**SM with a 18:2 acyl chain**

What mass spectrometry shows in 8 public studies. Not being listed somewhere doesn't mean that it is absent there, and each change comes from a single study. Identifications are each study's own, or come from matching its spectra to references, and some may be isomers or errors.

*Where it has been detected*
* breast cancer cell lines (Homo sapiens); 2 studies
* kidney cancer cell lines (Homo sapiens); 2 studies
* liver cancer cell lines (Homo sapiens); 2 studies
* stomach cancer cell lines (Homo sapiens); 2 studies
* thyroid cancer cells (Homo sapiens); 2 studies
* urinary tract cancer cells (Homo sapiens); 2 studies
* liver (Mus musculus); 2 studies
* autonomic ganglia cancer cell lines (Homo sapiens); 1 study
* biliary tract cancer cell lines (Homo sapiens); 1 study
* bone cancer cell lines (Homo sapiens); 1 study
* central nervous system cancer cell lines (Homo sapiens); 1 study
* endometrium cancer cell lines (Homo sapiens); 1 study
* haematopoietic and lymphoid cancer cell lines (Homo sapiens); 1 study
* large intestine cancer cell lines (Homo sapiens); 1 study
* lung cancer cell lines (Homo sapiens); 1 study
* esophagus cancer cell lines (Homo sapiens); 1 study
* ovary cancer cell lines (Homo sapiens); 1 study
* pancreas cancer cell lines (Homo sapiens); 1 study
* pleura cancer cell lines (Homo sapiens); 1 study
* prostate cancer cell lines (Homo sapiens); 1 study
* salivary gland cancer cell lines (Homo sapiens); 1 study
* skin cancer cell lines (Homo sapiens); 1 study
* soft tissue cancer cell lines (Homo sapiens); 1 study
* upper aerodigestive tract cancer cell lines (Homo sapiens); 1 study
* AML cell lines (Homo sapiens); 1 study
* B-cell lymphoma cell lines (Homo sapiens); 1 study
* CML cell lines (Homo sapiens); 1 study
* Ewing sarcoma cell lines (Homo sapiens); 1 study
* T-cell ALL cell lines (Homo sapiens); 1 study
* T-cell lymphoma cell lines (Homo sapiens); 1 study
* bile duct cancer cell lines (Homo sapiens); 1 study
* colorectal cancer cell lines (Homo sapiens); 1 study
* endometrial cancer cell lines (Homo sapiens); 1 study
* esophageal cancer cell lines (Homo sapiens); 1 study
* other leukemia cell lines (Homo sapiens); 1 study
* NSCLC cell lines (Homo sapiens); 1 study
* small cell lung cancer cells (Homo sapiens); 1 study
* diffuse large B-cell lymphoma cell lines (Homo sapiens); 1 study
* Hodgkin lymphoma cell lines (Homo sapiens); 1 study
* medulloblastoma cell lines (Homo sapiens); 1 study
* melanoma cell lines (Homo sapiens); 1 study
* mesothelioma cell lines (Homo sapiens); 1 study
* multiple myeloma cells (Homo sapiens); 1 study
* neuroblastoma cell lines (Homo sapiens); 1 study
* ovarian cancer cell lines (Homo sapiens); 1 study
* pancreatic cancer cell lines (Homo sapiens); 1 study
* soft tissue sarcoma cells (Homo sapiens); 1 study
* upper aerodigestive cancer cells (Homo sapiens); 1 study
* blood plasma (Homo sapiens); 1 study
* epididymal adipose tissue (Mus musculus); 1 study
* cerebral cortex (Mus musculus); 1 study
* skeletal muscle (Mus musculus); 1 study
* blood plasma (Mus musculus); 1 study

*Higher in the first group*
* high-fat diet vs chow diet, in cardiac puncture plasma of male C57BL/6J mice: 4× (n=8)
* high-fat diet vs chow diet, in portal vein plasma of male C57BL/6J mice: 4.3× (n=8)
* everolimus week 4 vs baseline, in serum of patients with advanced renal cell carcinoma: 1.6× (n=58)
* aged (112 weeks) vs young (8 weeks), in liver of male C57BL/6J mice: 1.6× (n=5)